Arabidopsis thaliana CRYD – Cryptochrome DASH, chloroplastic/mitochondrial

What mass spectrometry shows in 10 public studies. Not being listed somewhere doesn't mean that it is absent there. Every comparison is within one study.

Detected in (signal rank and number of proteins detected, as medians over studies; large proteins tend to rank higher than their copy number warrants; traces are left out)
whole plant  #3200 of 6300 (3 studies, 1300 to 5200)
root  #3300 of 6600 (3 studies, 1500 to 3700)

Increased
heterozygous uS10c deletion vs wild type [3-day-old Arabidopsis thaliana seedlings]: quantified only in uS10c het (n=3)
light-grown vs dark-grown [Arabidopsis thaliana cell suspension cultures]: quantified only in light (n=4)

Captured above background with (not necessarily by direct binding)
AtGRP7 RNA bait pull-down vs empty beads [AtGRP7 RNA-bait pull-downs from nuclear protein extract of Arabidopsis thaliana seedlings vs empty-bead pull-downs from nuclear protein extract of Arabidopsis thaliana seedlings]: 10× (n=4)
pri-miR159a stem-loop RNA pull-down vs empty beads [streptavidin bead pull-downs of nucleoplasmic extracts from aerial parts of 14-day-old Arabidopsis thaliana Col-0 plants]: 3.9× (n=4)